Title: PC 16:0_20:5

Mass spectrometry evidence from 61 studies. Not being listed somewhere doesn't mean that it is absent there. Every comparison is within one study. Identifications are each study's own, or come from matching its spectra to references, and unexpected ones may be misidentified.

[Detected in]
  blood plasma (Homo sapiens): 6 studies
  liver (Mus musculus): 6 studies
  blood plasma (Mus musculus): 4 studies
  blood serum (Homo sapiens): 3 studies
  heart (Mus musculus): 3 studies
  left ventricle (Homo sapiens): 2 studies
  MIA PaCa-2 cells (Homo sapiens): 2 studies
  Hep3B cells (Homo sapiens): 2 studies
  ear skin (Mus musculus): 2 studies
  CD8+ T cells (Mus musculus): 2 studies
  right ventricle (Ovis aries): 2 studies
  17CM98 cells (Canis lupus familiaris): 1 study
  Abram cells (Canis lupus familiaris): 1 study
  Angus cells (Canis lupus familiaris): 1 study
  Bliley cells (Canis lupus familiaris): 1 study
  C2 cells (Canis lupus familiaris): 1 study
  CML10C2 cells (Canis lupus familiaris): 1 study
  CML6M cells (Canis lupus familiaris): 1 study
  CMT12 cells (Canis lupus familiaris): 1 study
  CMT27 cells (Canis lupus familiaris): 1 study
  CTAC cells (Canis lupus familiaris): 1 study
  Cindy-HSA cells (Canis lupus familiaris): 1 study
  D17 cells (Canis lupus familiaris): 1 study
  DH82 cells (Canis lupus familiaris): 1 study
  Den-HSA cells (Canis lupus familiaris): 1 study
  Gracie cells (Canis lupus familiaris): 1 study
  HMPOS cells (Canis lupus familiaris): 1 study
  Jones cells (Canis lupus familiaris): 1 study
  Kinsey cells (Canis lupus familiaris): 1 study
  McKinley cells (Canis lupus familiaris): 1 study
  Moresco cells (Canis lupus familiaris): 1 study
  Nike cells (Canis lupus familiaris): 1 study
  OS24 cells (Canis lupus familiaris): 1 study
  OSA8 cells (Canis lupus familiaris): 1 study
  PARKS cells (Canis lupus familiaris): 1 study
  SB cells (Canis lupus familiaris): 1 study
  STSA-1 cells (Canis lupus familiaris): 1 study
  Tyler1 cells (Canis lupus familiaris): 1 study
  Tyler2 cells (Canis lupus familiaris): 1 study
  Yamane cells (Canis lupus familiaris): 1 study
  skeletal muscle (Danio rerio): 1 study
  whole body (Haemonchus contortus): 1 study
  HEK293 cells (Homo sapiens): 1 study
  dried blood spots (Homo sapiens): 1 study
  tongue (Homo sapiens): 1 study
  dedifferentiated liposarcoma cells (Homo sapiens): 1 study
  subcutaneous adipose tissue (Homo sapiens): 1 study
  visceral adipose tissue (Homo sapiens): 1 study
  superior frontal grey matter (Homo sapiens): 1 study
  superior frontal white matter (Homo sapiens): 1 study
  superior parietal grey matter (Homo sapiens): 1 study
  superior parietal white matter (Homo sapiens): 1 study
  umbilical cord blood plasma (Homo sapiens): 1 study
  aortic valve (Homo sapiens): 1 study
  U2OS cells (Homo sapiens): 1 study
  MCF-7 cells (Homo sapiens): 1 study
  T-47D cells (Homo sapiens): 1 study
  A549 cells (Homo sapiens): 1 study
  RCC4 cells (Homo sapiens): 1 study
  dorsolateral prefrontal cortex (Homo sapiens): 1 study
  HT-1080 cells (Homo sapiens): 1 study
  MCF10A cells (Homo sapiens): 1 study
  C2C12 cells (Mus musculus): 1 study
  adrenal gland (Mus musculus): 1 study
  brain (Mus musculus): 1 study
  brown adipose tissue (Mus musculus): 1 study
  eye (Mus musculus): 1 study
  feces (Mus musculus): 1 study
  kidney (Mus musculus): 1 study
  skeletal muscle (Mus musculus): 1 study
  small intestine (Mus musculus): 1 study
  white adipose tissue (Mus musculus): 1 study
  bone marrow-derived macrophages (Mus musculus): 1 study
  retina (Mus musculus): 1 study
  embryonic fibroblasts (Mus musculus): 1 study
  cecal contents (Mus musculus): 1 study
  cecal contents (Mus musculus with Eggerthella lenta): 1 study
  large intestine contents (Mus musculus): 1 study
  large intestine contents (Mus musculus with Eggerthella lenta): 1 study
  small intestine contents (Mus musculus): 1 study
  small intestine contents (Mus musculus with Eggerthella lenta): 1 study
  blood serum (Mus musculus): 1 study
  lung (Mus musculus): 1 study
  lung (Mus musculus with Mycobacterium tuberculosis): 1 study
  heart ventricle (Mus musculus): 1 study
  white adipose tissue (Myotis lucifugus): 1 study
  blood serum (Rattus norvegicus): 1 study
  blood plasma (Rattus norvegicus): 1 study
  gastrocnemius muscle (Rattus norvegicus): 1 study
  heart (Rattus norvegicus): 1 study
  kidney (Rattus norvegicus): 1 study
  lung (Rattus norvegicus): 1 study
  liver (Rattus norvegicus): 1 study
  optic chiasm (Xenopus laevis): 1 study
  optic tectum (Xenopus laevis): 1 study

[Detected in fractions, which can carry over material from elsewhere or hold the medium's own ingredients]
  skeletal muscle, mitochondria (Homo sapiens): 1 study
  blood plasma, lipoprotein fractions (Mus musculus): 1 study
  kidney cortex, mitochondria (Rattus norvegicus): 1 study

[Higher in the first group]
  pansteatitis vs healthy, in males — adipose tissue of wild-caught male Mozambique tilapia from Loskop Dam — 2.2-fold (n=9)
  calcific vs mildly diseased section — bicuspid aortic valve tissue from male patients with fibro-calcific aortic valve disease — 2.6-fold (n=4)
  TLR2 ligand (48 h) vs untreated — bone marrow-derived macrophages from male C57BL/6J mice — 1.9-fold (n=4)
  TLR3 ligand (48 h) vs untreated — bone marrow-derived macrophages from male C57BL/6J mice — 1.6-fold (n=4)
  TLR4 ligand (48 h) vs untreated — bone marrow-derived macrophages from male C57BL/6J mice — 2-fold (n=4)
  TLR9 ligand (48 h) vs untreated — bone marrow-derived macrophages from male C57BL/6J mice — 1.8-fold (n=4); this study has 2 more such comparisons
  TLR4 ligand (24 h) vs untreated — bone marrow-derived macrophages differentiated in culture from C57BL/6J mice — 1.6-fold (n=4)
  TLR7 ligand (24 h) vs untreated — bone marrow-derived macrophages differentiated in culture from C57BL/6J mice — 1.6-fold (n=4)
  TLR2 ligand (48 h) vs untreated — bone marrow-derived macrophages differentiated in culture from C57BL/6J mice — 2-fold (n=4)
  TLR4 ligand (48 h) vs untreated — bone marrow-derived macrophages differentiated in culture from C57BL/6J mice — 2.9-fold (n=4); this study has 2 more such comparisons
  TLR3 ligand (48 h) vs untreated, wild type — bone marrow-derived macrophages from C57BL/6J mice — 1.9-fold (n=3)
  TLR4 ligand (48 h) vs untreated, wild type — bone marrow-derived macrophages from C57BL/6J mice — 2.6-fold (n=4)
  TLR2 ligand (48 h) vs untreated, TRIF knockout — bone marrow-derived macrophages from C57BL/6J mice — 1.5-fold (n=4)
  TLR3 ligand (48 h) vs untreated, TRIF knockout — bone marrow-derived macrophages from C57BL/6J mice — 2.5-fold (n=4)
  TLR4 ligand (48 h) vs untreated, TRIF knockout — bone marrow-derived macrophages from C57BL/6J mice — 1.5-fold (n=3)
  TLR3 ligand (48 h) vs untreated — bone marrow-derived macrophages from C57BL/6J mice — 1.7-fold (n=4)
  TLR4 ligand (48 h) vs untreated — bone marrow-derived macrophages from C57BL/6J mice — 1.9-fold (n=4)
  TLR4 ligand (48 h) vs untreated, in MyD88 knockout — bone marrow-derived macrophages from C57BL/6J mice — 2.1-fold (n=4)
  TLR4 ligand plus interferon-gamma vs untreated, in IFNAR knockout cells — bone marrow-derived macrophages from C57BL/6J mice, IFNAR knockout — 2-fold (n=4)
  Fads2 knockout vs wild type — brain of 8-10 week old male C57BL/6J mice — 1.9-fold (n=3)
  Fads2 knockout vs wild type — brown adipose tissue of 8-10 week old male C57BL/6J mice — 2-fold (n=3)
  Fads2 knockout vs wild type — ear skin of 8-10 week old male C57BL/6J mice — 1.6-fold (n=3)
  Fads2 knockout vs wild type — eye of 8-10 week old male C57BL/6J mice — 1.5-fold (n=3)
  8 weeks of endurance training vs sedentary control — heart of adult male F344 rats — 1.6-fold (n=5)
  Fads2 knockout vs wild type — kidney of 8-10 week old male C57BL/6J mice — 1.6-fold (n=3)
  Fads2 knockout vs wild type — liver of 8-10 week old male C57BL/6J mice — 1.5-fold (n=3)
  chronic 10% CCl4 vs olive oil control — liver of adult male mice — 1.5-fold (n=6)
  acute 1% CCl4 vs olive oil control — liver of adult male mice — 1.8-fold (n=6)
  acute 5% CCl4 vs olive oil control — liver of adult male mice — 2.6-fold (n=6)
  intermittent fasting vs ad libitum feeding, in wild-type mice — liver of adult mice — 1.7-fold (n=4)
  omega-6/omega-3 ratio 1:2 vs 1:1 supplementation, in PIK3CA H1047R/+ cells — human MCF-10A mammary epithelial cells — 1.7-fold (n=5)
  giredestrant (7 days) vs DMSO — human MCF-7 breast cancer cells — 2.7-fold (n=4)
  giredestrant (14 days) vs DMSO — human MCF-7 breast cancer cells — 4.2-fold (n=4)
  giredestrant (1 nM, 7 days) vs DMSO — human MCF-7 breast cancer cells — 3.2-fold (n=4)
  giredestrant plus palbociclib (7 days) vs DMSO — human MCF-7 breast cancer cells — 2.5-fold (n=4)
  Fads2 knockout vs wild type — skeletal muscle of 8-10 week old male C57BL/6J mice — 1.5-fold (n=3)
  giredestrant (1 nM, 7 days) vs DMSO — human T-47D breast cancer cells — 2.4-fold (n=4)
  giredestrant plus palbociclib (7 days) vs DMSO — human T-47D breast cancer cells — 4-fold (n=4)

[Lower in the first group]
  alkylglycerol diet vs standard chow, in dilated cardiomyopathy — blood plasma of 26-week-old female mice — 2-fold (n=7)
  alkylglycerol diet vs standard chow, in non-transgenic mice — blood plasma of 26-week-old female mice — 2.4-fold (n=11)
  alkylglycerol diet vs standard chow, in dilated cardiomyopathy — blood plasma of 26-week-old male mice — 1.8-fold (n=8)
  phosphoethanolamine (1 day) vs control medium — activated OT-I CD8+ T cells from mice expanded in culture — 2.5-fold (n=5)
  phosphoethanolamine (3 days) vs control medium — activated OT-I CD8+ T cells from mice expanded in culture — 2.6-fold (n=5)
  phosphoethanolamine (5 days) vs control medium — activated OT-I CD8+ T cells from mice expanded in culture — 3.4-fold (n=5)
  oleic acid (24 h) vs basal medium, in wild-type PNPLA3 cells — human Hep3B cells expressing wild-type PNPLA3 — 2.4-fold (n=12)
  oleic acid (24 h) vs basal medium, in PNPLA3(I148M) cells — human Hep3B cells expressing PNPLA3(I148M) — 3.9-fold (n=12)
  omega-6/omega-3 ratio 10:1 vs 1:1 supplementation, in PIK3CA H1047R/+ cells — human MCF-10A mammary epithelial cells — 15-fold (n=5)
  dimerizer (24 h) vs untreated — human U2OS osteosarcoma cells expressing Dmr-PERK — 1.5-fold (n=3)